Inppl1, Phosphatidylinositol 3,4,5-trisphosphate 5-phosphatase 2, Mus musculus

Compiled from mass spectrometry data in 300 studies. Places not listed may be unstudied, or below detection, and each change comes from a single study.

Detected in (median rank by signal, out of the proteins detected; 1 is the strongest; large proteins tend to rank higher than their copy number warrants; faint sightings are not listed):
• B16-F10 cells — no. 200 of 7400 (1 study)
• Hepa 1-6 cells — no. 510 of 7800 (1 study)
• MH22a cells — no. 500 of 6300 (1 study)
• pancreatic cancer cells — no. 740 of 7100 (1 study)
• muscle stem cells — no. 760 of 6900 (1 study)
• embryo head — no. 800 of 7400 (1 study)
• N9 microglia — no. 760 of 6300 (1 study)
• lung fibroblasts — no. 840 of 7100 (1 study)
• heart left ventricle — no. 730 of 5000 (3 studies, 540 to 1400)
• ML-1 cells — no. 980 of 7000 (1 study)
• spinal cord neural stem cells — no. 930 of 5400 (1 study)
• immortalized macrophages — no. 790 of 3400 (2 studies, 460 to 1100)
• diaphragm — no. 1100 of 6100 (1 study)
• lung tumor — no. 920 of 4400 (1 study)
• cardiomyocytes — no. 1100 of 5800 (2 studies, 920 to 1300)
• NCU10K cells — no. 890 of 3600 (1 study)
• glomeruli — no. 1500 of 9700 (1 study)
• C2C12 cells — no. 1200 of 6100 (2 studies, 630 to 1800)
• somites — no. 1400 of 7500 (1 study)
• anterior presomitic mesoderm — no. 1500 of 7500 (1 study)
• cortical astrocytes — no. 1400 of 6500 (1 study)
• lung adenocarcinoma cells — no. 1300 of 5500 (1 study)
• liver endothelial cells — no. 1100 of 4100 (1 study)
• liver sinusoidal endothelial cells — no. 1400 of 6500 (1 study)
• bone marrow-derived macrophages — no. 1200 of 4300 (12 studies, middle half 1000 to 1800)
• posterior presomitic mesoderm — no. 1600 of 7400 (1 study)
• RAW264.7 cells — no. 1300 of 5300 (3 studies, 1000 to 2800)
• mini-oocytes — no. 1400 of 6000 (1 study)
• E0771 cells — no. 1500 of 6000 (1 study)
• preosteoclasts — no. 1400 of 5600 (1 study)
• pancreas — no. 1600 of 7000 (3 studies, 1100 to 3700)
• immortalized bone marrow-derived macrophages — no. 1200 of 3900 (4 studies, 720 to 2700)
• neuroblastoma tumor — no. 1800 of 8200 (2 studies, 1000 to 2500)
• spinal cord macrophages — no. 1800 of 8400 (1 study)
• midbrain — no. 1500 of 5100 (1 study)
• tenocytes — no. 1700 of 6200 (1 study)
• visceral adipose tissue — no. 2000 of 8700 (1 study)
• muscle — no. 1300 of 3500 (1 study)
• right atrium — no. 1600 of 5500 (2 studies, 1500 to 1800)
• NSC-34 cells — no. 1900 of 6300 (1 study)
• subcutaneous adipose tissue — no. 2200 of 8700 (1 study)
• left atrium — no. 1700 of 5300 (2 studies, 1500 to 1900)
• forebrain — no. 2100 of 7600 (1 study)
• B16 cells — no. 1800 of 5600 (1 study)
• podocytes — no. 1800 of 5500 (2 studies, 1400 to 2200)
• hepatoma cells — no. 2300 of 8600 (1 study)
• primary myoblasts — no. 1800 of 5000 (2 studies, 1000 to 2600)
• cancer-associated fibroblasts — no. 1900 of 5500 (1 study)
• spermatogonia — no. 2000 of 5900 (2 studies, 1400 to 2600)
• soleus muscle — no. 1800 of 4800 (5 studies, 1300 to 2000)
• C2C12 myotubes — no. 1600 of 3700 (4 studies, 910 to 2000)
• colon epithelial cells — no. 2200 of 6800 (3 studies, 1500 to 2900)
• intestinal crypts — no. 1700 of 4100 (1 study)
• spinal cord stem cell cultures — no. 1800 of 4900 (1 study)
• gonadal white adipocytes — no. 2300 of 7600 (1 study)
• neural stem cells — no. 2200 of 6500 (2 studies, 1800 to 2600)
• Pfa1 cells — no. 1700 of 4100 (1 study)
• skin fibroblasts — no. 2000 of 5400 (1 study)
• left ventricle — no. 2000 of 4800 (5 studies, 1200 to 2200)
• right ventricle — no. 2000 of 4900 (3 studies, 1500 to 2200)
• embryo — no. 2100 of 5400 (2 studies, 2000 to 2100)
• bEnd.3 cells — no. 2100 of 5300 (2 studies, 1600 to 2500)
• pericytes — no. 2000 of 5000 (1 study)
• gastrocnemius muscle — no. 1800 of 3800 (4 studies, 1700 to 2400)
• muscle-tendon junction — no. 1700 of 3400 (1 study)
• cardiac outflow tract — no. 2300 of 6200 (1 study)
• cultured microglia — no. 2500 of 7000 (1 study)
• full-grown oocytes — no. 1900 of 4200 (1 study)
• late 2-cell embryo — no. 2100 of 5200 (2 studies, 2000 to 2300)
• MIN6 cells — no. 2700 of 8300 (1 study)
• bone marrow-derived macrophages (Mus musculus with Mycobacterium avium) — no. 1400 of 2100 (1 study)
• neocortex — no. 2100 of 5100 (1 study)
• heart — no. 1900 of 4200 (23 studies, middle half 1400 to 2500)
• skeletal muscle — no. 1800 of 3700 (10 studies, middle half 1200 to 2100)
• J774A.1 cells — no. 2300 of 5900 (1 study)
• tibialis anterior muscle — no. 1700 of 3000 (1 study)
• late 1-cell embryo — no. 2200 of 5200 (2 studies, 2100 to 2300)
• iKras PDAC cells — no. 2200 of 5100 (1 study)
• cecal submucosal edema — no. 1400 of 2100 (1 study)
• kidney glomerulus — no. 2900 of 8800 (1 study)
• granulosa cells — no. 1700 of 3200 (1 study)
• LLC cells — no. 2300 of 5500 (1 study)
• astrocytes — no. 2600 of 6800 (2 studies, 1800 to 3300)
• MII oocytes — no. 2300 of 5200 (2 studies, 2100 to 2400)
• spermatocytes — no. 2600 of 7000 (1 study)
• CGR8 cells — no. 2400 of 6000 (1 study)
• mast cells — no. 2600 of 6600 (1 study)
• adipose tissue — no. 2500 of 6500 (1 study)
• head — no. 2400 of 5800 (1 study)
• small intestine — no. 2600 of 6900 (1 study)
• striatum — no. 2600 of 6500 (3 studies, 1600 to 4100)
• blood myeloid cells — no. 2500 of 6000 (1 study)
• quadriceps muscle — no. 2100 of 4000 (3 studies, 1400 to 2800)
• tail tendon — no. 1600 of 2300 (1 study)
• B cells — no. 2800 of 7100 (2 studies, 1700 to 4000)
• fibroblasts — no. 2700 of 6400 (2 studies, 2400 to 2900)
• IMG microglial cells — no. 3000 of 7700 (2 studies, 2900 to 3100)
• KPK cells — no. 2100 of 3700 (1 study)
• embryonic fibroblasts — no. 2700 of 6500 (17 studies, middle half 2100 to 3200)
• BV-2 cells — no. 2700 of 6200 (3 studies, 1200 to 3200)
• brown adipose tissue — no. 2500 of 5300 (6 studies, 850 to 3500)
• Th2 cells — no. 3000 of 7100 (1 study)
• NIH-3T3 cells — no. 2700 of 5700 (5 studies, 580 to 3500)
• pancreatic islets — no. 3300 of 8400 (3 studies, 3000 to 4900)
• KP-1 cells — no. 2200 of 3600 (1 study)
• cerebral cortex — no. 3200 of 7800 (2 studies, 3100 to 3300)
• gastruloids — no. 2700 of 5500 (1 study)
• MutuDC cells — no. 2900 of 6400 (1 study)
• stomach — no. 3300 of 7700 (3 studies, 3200 to 5400)
• spleen — no. 3300 of 7600 (4 studies, 1900 to 6200)
• ileum — no. 2900 of 6100 (1 study)
• BMA3.1A7 cells — no. 2800 of 5500 (1 study)
• proximal colon — no. 2900 of 5900 (1 study)
• thoracic aorta — no. 3400 of 7900 (1 study)
• CLU177 cells — no. 2500 of 4100 (1 study)
• distal colon — no. 3000 of 6000 (1 study)
• ovary — no. 3200 of 6900 (2 studies, 2700 to 3700)
• kidney — no. 3200 of 6800 (7 studies, 2300 to 4900)
• cortex — no. 3200 of 6700 (1 study)
• glomerulus — no. 2800 of 5100 (4 studies, 2200 to 3200)
• tendon — no. 2400 of 3600 (1 study)
• LM3 cells — no. 3000 of 5800 (1 study)
• nucleus pulposus — no. 2600 of 4300 (1 study)
• microglia — no. 3200 of 6300 (7 studies, 1400 to 4600)
• thymus — no. 3600 of 7900 (2 studies, 3100 to 4100)
• macrophages — no. 3000 of 5500 (2 studies, 2400 to 3600)
• glomerular endothelial cells — no. 2600 of 4000 (1 study)
• intestine — no. 3600 of 7600 (3 studies, 2700 to 4100)
• gonadal adipose tissue — no. 3300 of 6400 (1 study)
• retina — no. 3600 of 7300 (1 study)
• embryonic stem cells — no. 3200 of 5700 (13 studies, middle half 3000 to 3500)
• round spermatids — no. 3600 of 7000 (1 study)
• brain — no. 3700 of 7600 (7 studies, 3000 to 4600)
• AML12 cells — no. 2700 of 4100 (3 studies, 2500 to 3400)
• testis — no. 3700 of 7200 (5 studies, 1700 to 4400)
• lung — no. 3600 of 6600 (11 studies, middle half 3200 to 4200)
• calvarial osteoblasts — no. 3100 of 4800 (1 study)
• retinal progenitor cells — no. 3000 of 4700 (1 study)
• Th17 cells — no. 3400 of 6000 (1 study)
• Neuro-2a cells — no. 3800 of 7200 (2 studies, 3600 to 3900)
• liver — no. 3700 of 6500 (19 studies, middle half 3400 to 3900)
• peritoneal macrophages — no. 3800 of 6800 (1 study)
• subcutaneous white adipose tissue — no. 3900 of 7100 (2 studies, 3400 to 4400)
• Paneth cells — no. 3100 of 4600 (1 study)
• Paneth cells (Mus musculus with Salmonella enterica) — no. 3200 of 4600 (1 study)
• large intestine — no. 4000 of 7300 (1 study)
• MEF cells — no. 3400 of 5100 (1 study)
• splenic red pulp macrophages — no. 3800 of 6400 (1 study)
• colon — no. 4700 of 8800 (3 studies, 3500 to 4700)
• cerebellum — no. 4100 of 6700 (4 studies, 3200 to 4500)
• sciatic nerve — no. 4200 of 7100 (2 studies, 4100 to 4400)
• mIMCD3 cells — no. 3700 of 5400 (1 study)
• hippocampus — no. 4300 of 7000 (6 studies, 2700 to 4900)
• brain endothelial cells — no. 4100 of 6400 (2 studies, 3600 to 4600)
• colon epithelium (Mus musculus with Citrobacter rodentium) — no. 4200 of 6300 (1 study)
• lymph node T cells — no. 4500 of 7000 (1 study)
• thalamus — no. 5200 of 8800 (1 study)
• dorsal root ganglion — no. 4900 of 7600 (2 studies, 3600 to 6100)
• bone marrow — no. 4900 of 7600 (2 studies, 4100 to 5700)
• T cells — no. 4900 of 7400 (1 study)
• intestinal epithelial cells — no. 4800 of 7300 (1 study)

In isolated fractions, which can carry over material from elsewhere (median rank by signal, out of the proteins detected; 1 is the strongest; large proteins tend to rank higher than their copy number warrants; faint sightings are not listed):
• brain endothelial cells, extracellular vesicles — no. 160 of 4900 (1 study)
• primary myoblasts, cytoplasm — no. 320 of 3800 (1 study)
• gastrocnemius muscle, soluble fraction — no. 510 of 4300 (1 study)
• heart left ventricle, soluble fraction — no. 690 of 5500 (1 study)
• heart, membranes — no. 880 of 4900 (1 study)
• MH-S cells, extracellular vesicles — no. 1200 of 4300 (1 study)
• C2C12 cells, cytoplasm — no. 1700 of 6900 (1 study)

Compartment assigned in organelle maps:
• cytosol — RAW264.7 cells
• cytoplasm — liver

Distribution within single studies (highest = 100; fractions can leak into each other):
• late 2-cell embryo 100, 8-cell embryo 99, 4-cell embryo 96, late 1-cell embryo 95, down to blastocyst 49
• cultured microglia 100, BV-2 cells 60, microglia 16
• skeletal muscle 100, stomach 73, heart 68, gonadal adipose tissue 68, down to small intestine 44
• fractions of neural stem cells: whole 100, cytosol 96, nucleus 40

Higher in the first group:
• CD3/CD28 stimulation for 48 h vs not stimulated, Foxk1 knockout — CD8+ T cells from wild-type mice — quantified only in KO 48 h (n=4)
• lysolecithin lesion at 7 dpi vs no injection — corpus callosum of mice — 1.5x (n=4)
• 48 h of epiblast-like cell induction vs untreated — mouse embryonic stem cells (E14TG2a) differentiated towards epiblast-like cells — 1.8x (n=4)
• 72 h of epiblast-like cell induction vs untreated — mouse embryonic stem cells (E14TG2a) differentiated towards epiblast-like cells — 1.8x (n=4)
• epiblast-like stem cells (72 h) vs 2iL ground state — mouse E14Tg2a embryonic stem cells — 1.7x (n=3)
• 2iL to serum/LIF for 1 day vs 2iL — mouse E14Tg2a embryonic stem cells — 2.1x (n=3)
• 2iL to serum/LIF for 3 days vs 2iL — mouse E14Tg2a embryonic stem cells — 1.6x (n=3)
• epiblast-like cells (48 h differentiation) vs naive embryonic stem cells, both wild type — epiblast-like cells differentiated for 48 h from mouse J1 embryonic stem cells vs naive mouse J1 embryonic stem cells cultured in 2i/LIF — 2x (n=3)
• 72 h vs 0 h — mouse embryonic stem cell-derived gastruloids — 1.9x (n=3)
• 96 h vs 0 h — mouse embryonic stem cell-derived gastruloids — 2.2x (n=3)
• 120 h vs 0 h — mouse embryonic stem cell-derived gastruloids — 2.2x (n=3)
• ethanol vs untreated, in wild-type cells — mouse kidney medullary (KM) cells — 3.3x (n=3)
• ethanol vs untreated, in Bbs4 knockout cells — mouse kidney medullary (KM) cells — 2.8x (n=3)
• hepatocyte-specific HyD-LIR-Venus expression (Alb-Cre) vs HyD-LIR flox/flox control without Cre — livers of 5-week-old HyD-LIR flox/flox mice — 2.1x
• hepatocyte-specific Atg7 knockout vs control — cytoplasmic fraction of livers from 3-month-old C57BL/6 mice — 3.3x
• hepatocyte Atg7 knockout with p62 S351A vs control — cytoplasmic fraction of livers from 3-month-old C57BL/6 mice — 3.2x
• 450 mOsm/l medium vs 350 mOsm/l control, both at 37 °C — quiescent primary lung fibroblasts from mice, grown to confluence in culture — 1.4x (n=2)
• APP NL-G-F knock-in vs wild type, 12 months old — CD11b-positive microglia isolated from cerebrum of mice — 1.5x (n=3)
• 4F mini-oocytes (day 21) vs in vivo fully grown oocytes — oocyte-like cells (mini-oocytes) induced in culture from mouse embryonic stem cells vs fully grown oocytes collected from ovaries of mice — 2x (n=3)
• 8F mini-oocytes (day 21) vs in vivo fully grown oocytes — oocyte-like cells (mini-oocytes) induced in culture from mouse embryonic stem cells vs fully grown oocytes collected from ovaries of mice — 1.9x (n=3)
• valinomycin with oleic acid vs valinomycin alone — mouse NIH-3T3 fibroblasts — quantified only in Valinomycin + oleic acid (n=3)
• postnatal day 5 vs day 2 — oocytes isolated from mouse ovaries — 3.2x (n=6)
• IFN-γ activation vs resting — phagosomes isolated from RAW264.7 mouse macrophages — quantified only in IFN-γ (n=3)
• 4 weeks vs 1 week of age — spleen of C57BL/6J mice — 1.7x (n=10)

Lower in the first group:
• activated vs naive — primary B cells from mouse lymph nodes — 11x (n=3)
• LPS and IL-4 (24 h) vs naive — CD19+ B cells sorted from lymph nodes of adult C57BL/6 mice — 6.5x (n=3)
• anti-CD40 (40 h) vs naive — B cells purified from lymph nodes of adult C57BL/6 mice — 10x (n=3)
• anti-CD40 + IL-4 (40 h) vs naive — B cells purified from lymph nodes of adult C57BL/6 mice — 2.9x (n=3)
• anti-IgM (40 h) vs naive — B cells purified from lymph nodes of adult C57BL/6 mice — 17x (n=3)
• anti-IgM + anti-CD40 (40 h) vs naive — B cells purified from lymph nodes of adult C57BL/6 mice — 8x (n=3); this study has 2 more such comparisons
• sorafenib vs DMSO — C2C12 mouse myotubes — 2.7x (n=3)
• CYLD-deficient vs wild-type, day 4 of reprogramming — mouse embryonic fibroblasts and early iPSC colonies during reprogramming with Yamanaka factors — 1.8x (n=3)
• day 3 vs day 0 of reprogramming, wild-type — mouse embryonic fibroblasts and early iPSC colonies during reprogramming with Yamanaka factors — 1.8x (n=3)
• Clpp knockout vs control, both with non-targeting siRNA — immortalized mouse embryonic fibroblasts — quantified only in control (n=3)
• IgE, IL-4 and IL-33 vs untreated — cultured primary mouse mast cells — 1.5x (n=4)
• E15.5 vs E14 — neocortex lysate of CD-1 mice — 2.2x (n=3)
• zygotene vs leptotene spermatocytes — sorted male germ cells from mouse testis — 1.8x (n=3)

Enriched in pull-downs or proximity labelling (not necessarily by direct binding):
• astrocyte TurboID pull-down vs tdTomato control pull-down, both PBS-injected — streptavidin pull-downs of biotinylated proteins from cortex of adult mice with astrocyte-specific AAV expression — 3x (n=3)
• BirA*-p130Cas proximity labelling vs BirA* alone — streptavidin pull-downs of biotinylated proteins from mouse im-PSC-C2 pancreatic fibroblasts — quantified only in p130Cas bait (n=3)

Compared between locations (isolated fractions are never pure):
• MoVes vs large EVs — extracellular vesicles from mouse 4T1 breast cancer cells — 1.7x lower (n=3)
• cTECs vs mTECs — Mus musculus — 1.3x lower (n=3)
• RFP-positive vs reporter-negative cells — FACS-sorted cells from mouse embryonic stem cell-derived gastruloids — 1.7x higher (n=3)
• nucleus vs whole cell input — mouse neural stem cells — 2.4x lower (n=4)
• nucleus vs cytosol — mouse neural stem cells — 2.4x lower (n=4)
• pDC vs cDC2 — Mus musculus — 2.3x higher (n=4)

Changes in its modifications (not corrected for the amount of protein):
• S132 phosphorylation (Q6P549): dexamethasone vs untreated, both insulin-stimulated — mouse 3T3-L1 adipocytes differentiated in culture — 1.6x lower (n=4)
• Y988 phosphotyrosine (Q6P549): Fgfr2 lacking exon 18 vs full-length Fgfr2 — mouse NMuMG mammary epithelial cells stably expressing the indicated construct — 2.7x higher (n=3)